prpB, 2-methylisocitrate lyase in Pseudomonas putida [Q88KF6]

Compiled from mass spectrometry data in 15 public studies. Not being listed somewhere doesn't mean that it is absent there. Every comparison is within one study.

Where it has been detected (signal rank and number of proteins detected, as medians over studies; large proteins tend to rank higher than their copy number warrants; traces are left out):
• cultured cells — #500 of 2000 (14 studies, middle half 420 to 590)

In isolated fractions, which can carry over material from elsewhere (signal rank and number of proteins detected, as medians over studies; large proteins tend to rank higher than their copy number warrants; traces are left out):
• cultured cells, membranes — #360 of 2400 (1 study)

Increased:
• 24 h vs 8 h in tubes [Pseudomonas putida KT2440 engineered strain 2595]: 1.7× (n=3)
• 48 h vs 8 h in tubes [Pseudomonas putida KT2440 engineered strain 2595]: 1.9× (n=3)
• acetate vs glucose as sole carbon source [rhamnolipid-producing Pseudomonas putida JAG1 (KT2440 derivative) cells grown in M9 mineral medium]: 1.7× (n=5)

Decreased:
• CRISPRi PP_0368+PP_0751+PP_0812+PP_0815 vs control strain [Pseudomonas putida KT2440 CRISPRi strains engineered for isoprenol production]: 1.6× (n=3)
• CRISPRi PP_0368+PP_0812+PP_0813+PP_0815 vs control strain [Pseudomonas putida KT2440 CRISPRi strains engineered for isoprenol production]: 1.7× (n=3)
• CRISPRi PP_0368+PP_0812+PP_0815+PP_2136 vs control strain [Pseudomonas putida KT2440 CRISPRi strains engineered for isoprenol production]: 1.8× (n=3)
• CRISPRi PP_0751+PP_4192 vs control strain [Pseudomonas putida KT2440 CRISPRi strains engineered for isoprenol production]: 1.6× (n=3); this study has 2 more such comparisons